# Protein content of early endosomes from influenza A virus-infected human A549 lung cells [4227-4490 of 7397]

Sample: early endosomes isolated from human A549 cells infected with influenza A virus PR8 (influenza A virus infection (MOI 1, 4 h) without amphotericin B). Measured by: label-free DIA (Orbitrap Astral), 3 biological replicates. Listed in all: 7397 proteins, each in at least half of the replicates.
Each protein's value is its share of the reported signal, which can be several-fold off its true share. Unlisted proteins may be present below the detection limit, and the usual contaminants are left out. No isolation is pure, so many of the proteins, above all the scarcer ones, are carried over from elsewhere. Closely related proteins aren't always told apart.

Rank,Gene name,Accession,Protein,Amount (ppm),Seen in,Annotated in
4227,RRP1,P56182,Ribosomal RNA processing protein 1 homolog A,16,3/3,nucleus and nucleolus
4228,CEP55,Q53EZ4,Centrosomal protein of 55 kDa,16,3/3,cytoplasm and cytoskeleton
4229,FAM83D,Q9H4H8,Protein FAM83D,16,3/3,cytoplasm and cytoskeleton
4230,YTHDF2,Q9Y5A9,YTH domain-containing family protein 2,16,3/3,cytoplasm and cytosol
4231,AKAP5,P24588,A-kinase anchor protein 5,16,3/3,postsynaptic recycling endosome membrane and cell projection
4232,CREB1,P16220,Cyclic AMP-responsive element-binding protein 1,16,3/3,nucleus
4233,TSNAX,Q99598,Translin-associated protein X,16,3/3,cytoplasm and perinuclear region
4234,IRF3,Q14653,Interferon regulatory factor 3,16,3/3,cytoplasm and nucleus
4235,SUB1,P53999,Activated RNA polymerase II transcriptional coactivator p15,16,3/3,nucleus
4236,APOBEC3F,Q8IUX4,DNA dC->dU-editing enzyme APOBEC-3F,16,3/3,cytoplasm and p-body
4237,DCAF11,Q8TEB1,DDB1- and CUL4-associated factor 11,16,3/3,
4238,NNT,Q13423,"NAD(P) transhydrogenase, mitochondrial",16,3/3,mitochondrion
4239,TRIM3,O75382,Tripartite motif-containing protein 3,16,3/3,cytoplasm and early endosome
4240,DPP4,P27487,Dipeptidyl peptidase 4,16,3/3,secreted and cell membrane
4241,GTSE1,Q9NYZ3,G2 and S phase-expressed protein 1,16,3/3,cytoplasm and cytoskeleton
4242,Q59GX9,Q59GX9,Large ribosomal subunit protein uL18,16,3/3,
4243,BTN3A1,O00481,Butyrophilin subfamily 3 member A1,16,3/3,cell membrane
4244,EXOSC2,Q13868,Exosome complex component RRP4,16,3/3,cytoplasm and nucleus
4245,CFD,P00746,Complement factor D,16,3/3,secreted
4246,PAK1IP1,Q9NWT1,p21-activated protein kinase-interacting protein 1,16,3/3,nucleus and nucleolus
4247,SRPK2,P78362,SRSF protein kinase 2,16,3/3,cytoplasm and nucleus
4248,ANK2,Q01484,Ankyrin-2,16,3/3,cytoplasm and cytoskeleton
4249,POLDIP3,Q9BY77,Polymerase delta-interacting protein 3,16,3/3,nucleus and cytoplasm
4250,UBFD1,O14562,Ubiquitin domain-containing protein UBFD1,16,3/3,
4251,TFIP11,Q9UBB9,Tuftelin-interacting protein 11,16,3/3,cytoplasm and nucleus
4252,ACTN3,Q08043,Alpha-actinin-3,16,3/3,
4253,ALDOB,P05062,Fructose-bisphosphate aldolase B,16,2/3,cytoplasm and cytosol
4254,FIG4,Q92562,Polyphosphoinositide phosphatase,16,3/3,endosome membrane
4255,NUP133,Q8WUM0,Nuclear pore complex protein Nup133,16,3/3,nucleus and nuclear pore complex
4256,DSC2,Q02487,Desmocollin-2,16,3/3,cell membrane and cell junction
4257,CEP43,O95684,Centrosomal protein 43,16,3/3,cytoplasm and cytoskeleton
4258,DHX8,Q14562,ATP-dependent RNA helicase DHX8,16,3/3,nucleus
4259,IFT122,Q9HBG6,Intraflagellar transport protein 122 homolog,16,3/3,cell projection and cilium
4260,CCNK,O75909,Cyclin-K,16,3/3,nucleus
4261,CLPP,Q16740,"ATP-dependent Clp protease proteolytic subunit, mitochondrial",16,3/3,mitochondrion
4262,WDR44,Q5JSH3,WD repeat-containing protein 44,16,3/3,cytoplasm and cytosol
4263,HINT1,P49773,Adenosine 5'-monophosphoramidase HINT1,16,3/3,cytoplasm and nucleus
4264,OSGEP,Q9NPF4,tRNA N6-adenosine threonylcarbamoyltransferase,16,3/3,cytoplasm and nucleus
4265,MARCHF6,O60337,E3 ubiquitin-protein ligase MARCHF6,16,3/3,endoplasmic reticulum
4266,AK4,P27144,"Adenylate kinase 4, mitochondrial",16,3/3,mitochondrion
4267,DAZAP1,Q96EP5,DAZ-associated protein 1,16,3/3,cytoplasm and nucleus
4268,PLEKHA3,Q9HB20,Pleckstrin homology domain-containing family A member 3,16,3/3,Golgi
4269,CRAT,P43155,Carnitine O-acetyltransferase,16,3/3,endoplasmic reticulum and peroxisome
4270,MAGOHB,Q96A72,Protein mago nashi homolog 2,16,3/3,nucleus
4271,GALE,Q14376,UDP-glucose 4-epimerase,16,3/3,
4272,TIGAR,Q9NQ88,"Fructose-2,6-bisphosphatase TIGAR",16,3/3,cytoplasm and nucleus
4273,NXPE3,Q969Y0,NXPE family member 3,16,3/3,secreted
4274,ACAD9,Q9H845,"Complex I assembly factor ACAD9, mitochondrial",16,3/3,mitochondrion
4275,ZFP91,Q96JP5,E3 ubiquitin-protein ligase ZFP91,16,3/3,nucleus
4276,SH2D4A,Q9H788,SH2 domain-containing protein 4A,16,3/3,cytoplasm
4277,CROT,Q9UKG9,Peroxisomal carnitine O-octanoyltransferase,16,3/3,peroxisome
4278,XRCC4,Q13426,DNA repair protein XRCC4,16,3/3,nucleus and chromosome
4279,CDK11B,P21127,Cyclin-dependent kinase 11B,16,3/3,cytoplasm and nucleus
4280,UCK2,Q9BZX2,Uridine-cytidine kinase 2,16,3/3,
4281,LRFN3,Q9BTN0,Leucine-rich repeat and fibronectin type-III domain-containing protein 3,16,3/3,cell membrane and cell projection
4282,COTL1,Q14019,Coactosin-like protein,16,3/3,cytoplasm and cytoskeleton
4283,SMARCB1,Q12824,SWI/SNF-related matrix-associated actin-dependent regulator of chromatin subfamily B member 1,16,3/3,nucleus
4284,IGFBP7,Q16270,Insulin-like growth factor-binding protein 7,16,3/3,secreted
4285,GM2A,P17900,Ganglioside GM2 activator,16,3/3,lysosome
4286,CCNB2,O95067,G2/mitotic-specific cyclin-B2,16,3/3,
4287,TTC13,Q8NBP0,Tetratricopeptide repeat protein 13,16,3/3,
4288,XPO5,Q9HAV4,Exportin-5,16,3/3,nucleus and cytoplasm
4289,NIF3L1,Q9GZT8,NIF3-like protein 1,16,3/3,cytoplasm and nucleus
4290,B4DL32,B4DL32,"cDNA FLJ59922, highly similar to Keratin, type II cytoskeletal 5",16,3/3,
4291,GAK,O14976,Cyclin-G-associated kinase,16,3/3,cytoplasm and perinuclear region
4292,SORBS1,Q9BX66,Sorbin and SH3 domain-containing protein 1,16,3/3,cell junction and adherens junction
4293,TCEA1,P23193,Transcription elongation factor A protein 1,16,3/3,nucleus
4294,FOXK2,Q01167,Forkhead box protein K2,16,3/3,nucleus and cytoplasm
4295,HLTF,Q14527,Helicase-like transcription factor,16,3/3,cytoplasm and nucleus
4296,SCAF8,Q9UPN6,SR-related and CTD-associated factor 8,16,3/3,nucleus
4297,TTYH2,Q9BSA4,Protein tweety homolog 2,16,3/3,cell membrane
4298,MPI,P34949,Mannose-6-phosphate isomerase,16,3/3,cytoplasm
4299,PYM1,Q9BRP8,Partner of Y14 and mago,16,3/3,cytoplasm and nucleus
4300,AAK1,Q2M2I8,AP2-associated protein kinase 1,16,3/3,cell membrane and membrane
4301,PIKFYVE,Q9Y2I7,1-phosphatidylinositol 3-phosphate 5-kinase,16,3/3,endosome membrane and early endosome membrane
4302,GALNT18,Q6P9A2,Polypeptide N-acetylgalactosaminyltransferase 18,16,3/3,Golgi
4303,ARHGEF16,Q5VV41,Rho guanine nucleotide exchange factor 16,16,3/3,cytoplasm
4304,ITPR1,Q14643,"Inositol 1,4,5-trisphosphate-gated calcium channel ITPR1",16,3/3,endoplasmic reticulum and cytoplasmic vesicle
4305,BYSL,Q13895,Bystin,16,3/3,cytoplasm and nucleus
4306,SCARA3,Q6AZY7,Scavenger receptor class A member 3,16,3/3,endoplasmic reticulum and Golgi
4307,RALGAPA2,Q2PPJ7,Ral GTPase-activating protein subunit alpha-2,16,3/3,cytoplasm
4308,CLDN1,O95832,Claudin-1,16,3/3,cell junction and tight junction
4309,SLC45A4,Q5BKX6,Solute carrier family 45 member 4,16,3/3,membrane
4310,NSUN5,Q96P11,28S rRNA (cytosine-C(5))-methyltransferase,16,3/3,nucleus and nucleolus
4311,PTBP3,O95758,Polypyrimidine tract-binding protein 3,16,3/3,
4312,CYB561,P49447,Transmembrane ascorbate-dependent reductase CYB561,16,3/3,cytoplasmic vesicle and secretory vesicle
4313,VPS51,Q9UID3,Vacuolar protein sorting-associated protein 51 homolog,16,3/3,Golgi and recycling endosome
4314,HAT1,O14929,Histone acetyltransferase type B catalytic subunit,16,3/3,nucleus and mitochondrion
4315,AFG2A,Q8NB90,ATPase family gene 2 protein homolog A,16,3/3,cytoplasm and mitochondrion
4316,MCU,Q8NE86,"Calcium uniporter protein, mitochondrial",16,3/3,mitochondrion
4317,MVD,P53602,Diphosphomevalonate decarboxylase,16,3/3,cytoplasm
4318,BTD,P43251,Biotinidase,16,3/3,secreted and extracellular space
4319,EXOSC5,Q9NQT4,Exosome complex component RRP46,16,3/3,nucleus and nucleolus
4320,TCAF1,Q9Y4C2,TRPM8 channel-associated factor 1,16,3/3,cell membrane
4321,HAX1,O00165,HCLS1-associated protein X-1,16,3/3,mitochondrion and endoplasmic reticulum
4322,CUSTOS,Q96C57,Protein CUSTOS,16,3/3,nucleus
4323,CHM,P24386,Rab proteins geranylgeranyltransferase component A 1,16,3/3,cytoplasm and cytosol
4324,RBMS1,P29558,"RNA-binding motif, single-stranded-interacting protein 1",16,3/3,nucleus
4325,EMC10,Q5UCC4,ER membrane protein complex subunit 10,16,3/3,endoplasmic reticulum and secreted
4326,PFKFB2,O60825,"6-phosphofructo-2-kinase/fructose-2,6-bisphosphatase 2",16,3/3,
4327,BLOC1S2,Q6QNY1,Biogenesis of lysosome-related organelles complex 1 subunit 2,16,3/3,cytoplasm and cytoskeleton
4328,PIN1,Q13526,Peptidyl-prolyl cis-trans isomerase NIMA-interacting 1,16,3/3,nucleus and cytoplasm
4329,HYCC2,Q8IXS8,Hyccin 2,16,3/3,cytoplasm and cytosol
4330,YLPM1,P49750,YLP motif-containing protein 1,16,3/3,nucleus
4331,ACTR1B,P42025,Beta-centractin,16,3/3,cytoplasm and cytoskeleton
4332,PKLR,P30613,Pyruvate kinase PKLR,16,3/3,
4333,CRELD2,Q6UXH1,Protein disulfide isomerase CRELD2,16,3/3,endoplasmic reticulum
4334,AKT2,P31751,RAC-beta serine/threonine-protein kinase,16,3/3,cytoplasm and nucleus
4335,SNRPB2,P08579,U2 small nuclear ribonucleoprotein B'',16,3/3,nucleus
4336,GGA1,Q9UJY5,ADP-ribosylation factor-binding protein GGA1,16,3/3,Golgi and endosome membrane
4337,ARGLU1,Q9NWB6,Arginine and glutamate-rich protein 1,16,3/3,nucleus and chromosome
4338,WASHC2A,Q641Q2,WASH complex subunit 2A,16,3/3,early endosome membrane and cell membrane
4339,LSM8,O95777,U6 snRNA-associated Sm-like protein LSm8,16,3/3,nucleus
4340,LOXL2,Q9Y4K0,Lysyl oxidase homolog 2,16,3/3,secreted and extracellular space
4341,ADGRL2,O95490,Adhesion G protein-coupled receptor L2,16,3/3,postsynaptic cell membrane
4342,SLC17A5,Q9NRA2,Sialin,16,3/3,basolateral cell membrane and cytoplasmic vesicle
4343,ARFIP2,P53365,Arfaptin-2,16,3/3,Golgi
4344,NEDD9,Q14511,Enhancer of filamentation 1,16,3/3,cytoplasm and cell cortex
4345,DNAJB2,P25686,DnaJ homolog subfamily B member 2,16,3/3,cytoplasm and nucleus
4346,PPIH,O43447,Peptidyl-prolyl cis-trans isomerase H,16,3/3,nucleus and cytoplasm
4347,OAT,P04181,"Ornithine aminotransferase, mitochondrial",16,3/3,mitochondrion
4348,SELENOS,Q9BQE4,Selenoprotein S,16,3/3,endoplasmic reticulum and cytoplasm
4349,TIMM9,Q9Y5J7,Mitochondrial import inner membrane translocase subunit Tim9,16,3/3,mitochondrion
4350,SNTB1,Q13884,Beta-1-syntrophin,16,3/3,cell membrane and sarcolemma
4351,CD99L2,Q8TCZ2,CD99 antigen-like protein 2,16,3/3,cell membrane and cell junction
4352,CRYBG3,Q68DQ2,Very large A-kinase anchor protein,16,3/3,
4353,ACOX3,O15254,Peroxisomal acyl-coenzyme A oxidase 3,16,3/3,peroxisome
4354,ARMC8,Q8IUR7,Armadillo repeat-containing protein 8,16,3/3,nucleus and cytoplasm
4355,CNOT9,Q92600,CCR4-NOT transcription complex subunit 9,16,3/3,nucleus and cytoplasm
4356,AP4E1,Q9UPM8,AP-4 complex subunit epsilon-1,16,3/3,Golgi
4357,TRIM56,Q9BRZ2,E3 ubiquitin-protein ligase TRIM56,16,3/3,cytoplasm
4358,PPP6R1,Q9UPN7,Serine/threonine-protein phosphatase 6 regulatory subunit 1,15,3/3,cytoplasm
4359,ARFGEF1,Q9Y6D6,Brefeldin A-inhibited guanine nucleotide-exchange protein 1,15,3/3,cytoplasm and perinuclear region
4360,CD83,Q01151,CD83 antigen,15,3/3,membrane
4361,ARHGEF10,O15013,Rho guanine nucleotide exchange factor 10,15,3/3,
4362,NDE1,Q9NXR1,Nuclear distribution protein nudE homolog 1,15,3/3,cytoplasm and cytoskeleton
4363,AKAP9,Q99996,A-kinase anchor protein 9,15,3/3,Golgi and cytoplasm
4364,CNOT7,Q9UIV1,CCR4-NOT transcription complex subunit 7,15,3/3,nucleus and cytoplasm
4365,DHRS4,Q9BTZ2,Dehydrogenase/reductase SDR family member 4,15,3/3,peroxisome and nucleus
4366,POLD1,P28340,DNA polymerase delta catalytic subunit,15,3/3,nucleus
4367,UTP15,Q8TED0,U3 small nucleolar RNA-associated protein 15 homolog,15,3/3,nucleus and nucleolus
4368,RASSF8,Q8NHQ8,Ras association domain-containing protein 8,15,3/3,
4369,PRKACA,P17612,cAMP-dependent protein kinase catalytic subunit alpha,15,3/3,cytoplasm and cell membrane
4370,COMMD7,Q86VX2,COMM domain-containing protein 7,15,3/3,cytoplasmic vesicle
4371,CLCN2,P51788,Chloride channel protein 2,15,3/3,cell membrane and basolateral cell membrane
4372,ECHDC1,Q9NTX5,Ethylmalonyl-CoA decarboxylase,15,3/3,cytoplasm and cytosol
4373,SH3PXD2B,A1X283,SH3 and PX domain-containing protein 2B,15,3/3,cytoplasm and cell projection
4374,ARHGAP18,Q8N392,Rho GTPase-activating protein 18,15,3/3,cytoplasm
4375,ATP6V0A4,Q9HBG4,V-type proton ATPase 116 kDa subunit a 4,15,3/3,apical cell membrane and basolateral cell membrane
4376,FN3KRP,Q9HA64,Ketosamine-3-kinase,15,3/3,
4377,GFM1,Q96RP9,"Elongation factor G, mitochondrial",15,3/3,mitochondrion
4378,SNX13,Q9Y5W8,Sorting nexin-13,15,3/3,early endosome membrane
4379,HADH,Q16836,"Hydroxyacyl-coenzyme A dehydrogenase, mitochondrial",15,3/3,mitochondrion
4380,CBX5,P45973,Chromobox protein homolog 5,15,3/3,nucleus and chromosome
4381,AGO1,Q9UL18,Protein argonaute-1,15,3/3,cytoplasm and p-body
4382,MAP4K3,Q8IVH8,Mitogen-activated protein kinase kinase kinase kinase 3,15,3/3,
4383,GNG12,Q9UBI6,Guanine nucleotide-binding protein G(I)/G(S)/G(O) subunit gamma-12,15,3/3,cell membrane
4384,SELENOM,Q8WWX9,Selenoprotein M,15,3/3,cytoplasm and perinuclear region
4385,FAH,P16930,Fumarylacetoacetase,15,3/3,
4386,TTN,Q8WZ42,Titin,15,3/3,cytoplasm and nucleus
4387,LENG9,Q96B70,Leukocyte receptor cluster member 9,15,3/3,
4388,LGR6,Q9HBX8,Leucine-rich repeat-containing G-protein coupled receptor 6,15,3/3,cell membrane
4389,PAPOLA,P51003,Poly(A) polymerase alpha,15,3/3,cytoplasm and nucleus
4390,PHF23,Q9BUL5,PHD finger protein 23,15,3/3,nucleus and cytoplasm
4391,PSME4,Q14997,Proteasome activator complex subunit 4,15,3/3,cytoplasm and cytosol
4392,DPY19L3,Q6ZPD9,Protein C-mannosyl-transferase DPY19L3,15,3/3,endoplasmic reticulum
4393,SPDL1,Q96EA4,Protein Spindly,15,3/3,cytoplasm and cytoskeleton
4394,PPIE,Q9UNP9,Peptidyl-prolyl cis-trans isomerase E,15,3/3,nucleus
4395,DHRS13,Q6UX07,Dehydrogenase/reductase SDR family member 13,15,3/3,secreted
4396,RASGEF1A,Q8N9B8,Ras-GEF domain-containing family member 1A,15,3/3,
4397,CWC22,Q9HCG8,Pre-mRNA-splicing factor CWC22 homolog,15,2/3,nucleus
4398,NCKIPSD,Q9NZQ3,NCK-interacting protein with SH3 domain,15,3/3,nucleus
4399,OSBPL5,Q9H0X9,Oxysterol-binding protein-related protein 5,15,3/3,endoplasmic reticulum
4400,VAV2,P52735,Guanine nucleotide exchange factor VAV2,15,3/3,
4401,B7Z3V1,B7Z3V1,Sodium/potassium-transporting ATPase subunit alpha,15,3/3,
4402,INPPL1,O15357,"Phosphatidylinositol 3,4,5-trisphosphate 5-phosphatase 2",15,3/3,cytoplasm and cytosol
4403,NELFB,Q8WX92,Negative elongation factor B,15,3/3,nucleus
4404,TAF9,Q16594,Transcription initiation factor TFIID subunit 9,15,3/3,nucleus
4405,UNC5D,Q6UXZ4,Netrin receptor UNC5D,15,3/3,cell membrane
4406,SWAP70,Q9UH65,Switch-associated protein 70,15,3/3,cytoplasm and cell membrane
4407,APOO,Q9BUR5,MICOS complex subunit MIC26,15,3/3,mitochondrion and secreted
4408,CYTH3,O43739,Cytohesin-3,15,3/3,cytoplasm and cytosol
4409,SAP130,Q9H0E3,Histone deacetylase complex subunit SAP130,15,3/3,nucleus
4410,EIF2AK3,Q9NZJ5,Eukaryotic translation initiation factor 2-alpha kinase 3,15,3/3,endoplasmic reticulum
4411,PFN2,C9J0J7,Profilin,15,3/3,
4412,MIEN1,Q9BRT3,Migration and invasion enhancer 1,15,3/3,cytoplasm and cytosol
4413,DOCK4,Q8N1I0,Dedicator of cytokinesis protein 4,15,3/3,cell membrane and cell projection
4414,TMEM184B,Q9Y519,Transmembrane protein 184B,15,3/3,membrane
4415,ABCG1,P45844,ATP-binding cassette sub-family G member 1,15,3/3,endoplasmic reticulum and Golgi
4416,ITGB6,P18564,Integrin beta-6,15,3/3,cell membrane and cell junction
4417,TPMT,P51580,Thiopurine S-methyltransferase,15,3/3,cytoplasm
4418,POLR3A,O14802,DNA-directed RNA polymerase III subunit RPC1,15,3/3,nucleus and cytoplasm
4419,PRKAA2,P54646,5'-AMP-activated protein kinase catalytic subunit alpha-2,15,3/3,cytoplasm and nucleus
4420,DDX49,Q9Y6V7,Probable ATP-dependent RNA helicase DDX49,15,3/3,nucleus and nucleolus
4421,PM20D2,Q8IYS1,Xaa-Arg dipeptidase,15,3/3,
4422,PPCS,Q9HAB8,Phosphopantothenate--cysteine ligase,15,3/3,
4423,SIKE1,Q9BRV8,Suppressor of IKBKE 1,15,3/3,cytoplasm
4424,ADAM19,Q9H013,Disintegrin and metalloproteinase domain-containing protein 19,15,3/3,membrane
4425,CEP290,O15078,Centrosomal protein of 290 kDa,15,3/3,cytoplasm and cytoskeleton
4426,VPS37B,Q9H9H4,Vacuolar protein sorting-associated protein 37B,15,3/3,late endosome membrane
4427,SIN3A,Q96ST3,Paired amphipathic helix protein Sin3a,15,3/3,nucleus and nucleolus
4428,C1orf226,A1L170,Uncharacterized protein C1orf226,15,3/3,
4429,BBS4,Q96RK4,BBSome complex member BBS4,15,3/3,cytoplasm and cytoskeleton
4430,B3GNT9,Q6UX72,"UDP-GlcNAc:betaGal beta-1,3-N-acetylglucosaminyltransferase 9",15,3/3,Golgi
4431,POLR1C,O15160,DNA-directed RNA polymerases I and III subunit RPAC1,15,3/3,nucleus and nucleolus
4432,ZFYVE16,Q7Z3T8,Zinc finger FYVE domain-containing protein 16,15,3/3,cytoplasm and early endosome membrane
4433,RACGAP1,Q9H0H5,Rac GTPase-activating protein 1,15,3/3,nucleus and cytoplasm
4434,ADCY7,P51828,Adenylate cyclase type 7,15,3/3,membrane
4435,ARHGAP35,Q9NRY4,Rho GTPase-activating protein 35,15,3/3,cytoplasm and cytoskeleton
4436,SLC9B2,Q86UD5,Sodium/hydrogen exchanger 9B2,15,3/3,cell membrane and mitochondrion
4437,CCDC80,Q76M96,Coiled-coil domain-containing protein 80,15,3/3,secreted and extracellular space
4438,COL12A1,Q99715,Collagen alpha-1(XII) chain,15,3/3,secreted and extracellular space
4439,A1BG,P04217,Alpha-1B-glycoprotein,15,3/3,secreted
4440,WDR12,Q9GZL7,Ribosome biogenesis protein WDR12,15,3/3,nucleus and nucleolus
4441,FAM114A2,Q9NRY5,Protein FAM114A2,15,3/3,
4442,PEX1,O43933,Peroxisomal ATPase PEX1,15,3/3,cytoplasm and cytosol
4443,LYPLAL1,Q5VWZ2,Lysophospholipase-like protein 1,15,3/3,cytoplasm and cytosol
4444,ETFA,P13804,"Electron transfer flavoprotein subunit alpha, mitochondrial",15,3/3,mitochondrion
4445,CCS,O14618,Copper chaperone for superoxide dismutase,15,3/3,cytoplasm
4446,ATG13,O75143,Autophagy-related protein 13,15,3/3,cytoplasm and cytosol
4447,GKAP1,Q5VSY0,G kinase-anchoring protein 1,15,3/3,Golgi
4448,POLR2B,P30876,DNA-directed RNA polymerase II subunit RPB2,15,3/3,nucleus
4449,RTN3,O95197,Reticulon-3,15,3/3,endoplasmic reticulum and Golgi
4450,IFT140,Q96RY7,Intraflagellar transport protein 140 homolog,15,3/3,cytoplasm and cytoskeleton
4451,UCKL1,Q9NWZ5,Uridine-cytidine kinase-like 1,15,3/3,cytoplasm and nucleus
4452,NOC3L,Q8WTT2,Nucleolar complex protein 3 homolog,15,3/3,nucleus and nucleolus
4453,ATG3,Q9NT62,Ubiquitin-like-conjugating enzyme ATG3,15,3/3,cytoplasm
4454,DEGS1,O15121,Sphingolipid delta(4)-desaturase DES1,15,3/3,mitochondrion and endoplasmic reticulum
4455,ETFDH,Q16134,"Electron transfer flavoprotein-ubiquinone oxidoreductase, mitochondrial",15,3/3,mitochondrion
4456,MCRIP1,C9JLW8,Mapk-regulated corepressor-interacting protein 1,15,3/3,nucleus and cytoplasm
4457,B2RCM3,B2RCM3,Calpain-2 catalytic subunit,15,3/3,
4458,USP40,Q9NVE5,Ubiquitin carboxyl-terminal hydrolase 40,15,3/3,
4459,BCAT2,O15382,"Branched-chain-amino-acid aminotransferase, mitochondrial",15,3/3,mitochondrion
4460,DERA,Q9Y315,Deoxyribose-phosphate aldolase,15,3/3,cytoplasm and cytoplasmic granule
4461,ZDHHC2,Q9UIJ5,Palmitoyltransferase ZDHHC2,15,3/3,postsynaptic density and postsynaptic recycling endosome membrane
4462,FECH,P22830,"Ferrochelatase, mitochondrial",15,3/3,mitochondrion
4463,NAV1,Q8NEY1,Neuron navigator 1,15,3/3,cytoplasm and cytoskeleton
4464,RABEP1,Q15276,Rab GTPase-binding effector protein 1,15,3/3,cytoplasm and early endosome
4465,LRP11,Q86VZ4,Low-density lipoprotein receptor-related protein 11,15,3/3,membrane
4466,HSDL2,Q6YN16,Hydroxysteroid dehydrogenase-like protein 2,15,3/3,peroxisome and mitochondrion
4467,HMMR,O75330,Hyaluronan mediated motility receptor,15,3/3,cell surface and cytoplasm
4468,USP3,Q9Y6I4,Ubiquitin carboxyl-terminal hydrolase 3,15,3/3,nucleus and cytoplasm
4469,TMEM169,Q96HH4,Transmembrane protein 169,15,3/3,membrane
4470,MXRA7,P84157,Matrix-remodeling-associated protein 7,15,3/3,membrane
4471,KRR1,Q13601,KRR1 small subunit processome component homolog,15,3/3,nucleus and nucleolus
4472,ABCC10,Q5T3U5,ATP-binding cassette sub-family C member 10,15,3/3,cell membrane and basolateral cell membrane
4473,DOCK6,Q96HP0,Dedicator of cytokinesis protein 6,15,3/3,cytoplasm and perinuclear region
4474,ABHD17C,Q6PCB6,Alpha/beta hydrolase domain-containing protein 17C,15,3/3,recycling endosome membrane and cell projection
4475,CARNMT1,Q8N4J0,Carnosine N-methyltransferase,15,3/3,cytoplasm and cytosol
4476,C6orf47,O95873,Uncharacterized protein C6orf47,15,3/3,
4477,ARHGAP32,A7KAX9,Rho GTPase-activating protein 32,15,3/3,postsynaptic density and cell projection
4478,PAPSS2,O95340,Bifunctional 3'-phosphoadenosine 5'-phosphosulfate synthase 2,15,3/3,
4479,ANKH,Q9HCJ1,Mineralization regulator ANKH,15,3/3,cell membrane
4480,BRD4,O60885,Bromodomain-containing protein 4,15,3/3,nucleus and chromosome
4481,TAPBPL,Q9BX59,Tapasin-related protein,15,3/3,cell membrane and endoplasmic reticulum
4482,RASA2,Q15283,Ras GTPase-activating protein 2,15,3/3,cytoplasm and perinuclear region
4483,SORBS3,O60504,Vinexin,15,3/3,cell junction and cytoplasm
4484,NDUFAF2,Q8N183,NADH dehydrogenase [ubiquinone] 1 alpha subcomplex assembly factor 2,15,3/3,mitochondrion
4485,IGBP1,P78318,Immunoglobulin-binding protein 1,15,3/3,cytoplasm
4486,PHLDB1,Q86UU1,Pleckstrin homology-like domain family B member 1,15,3/3,
4487,TJP2,Q9UDY2,Tight junction protein 2,15,3/3,cell junction and adherens junction
4488,VAMP3,Q15836,Vesicle-associated membrane protein 3,15,3/3,early endosome membrane and recycling endosome membrane
4489,DHX57,Q6P158,Putative ATP-dependent RNA helicase DHX57,15,3/3,
4490,SNX7,Q9UNH6,Sorting nexin-7,14,3/3,early endosome membrane